## noc3, Nucleolar complex-associated protein 3 in Schizosaccharomyces pombe [O94288]

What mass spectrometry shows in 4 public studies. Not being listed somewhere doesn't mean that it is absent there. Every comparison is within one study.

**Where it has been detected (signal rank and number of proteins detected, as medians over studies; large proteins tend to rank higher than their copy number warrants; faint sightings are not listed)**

* cultured cells  rank 1400 of 3000 (2 studies, 1000 to 1700)

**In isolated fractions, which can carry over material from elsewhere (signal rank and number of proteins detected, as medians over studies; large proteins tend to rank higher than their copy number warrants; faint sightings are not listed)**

* cultured cells, culture medium  rank 800 of 2800 (1 study)

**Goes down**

* phosphate-free medium for 8 h vs before starvation [Schizosaccharomyces pombe whole-cell lysates]: 1.3×
* phosphate-free medium for 12 h vs before starvation [Schizosaccharomyces pombe whole-cell lysates]: 1.3×
* phosphate starvation for 12 h vs phosphate-replete medium [culture medium of Schizosaccharomyces pombe cells grown in defined synthetic medium for 12 h]: 1.6× (n=3)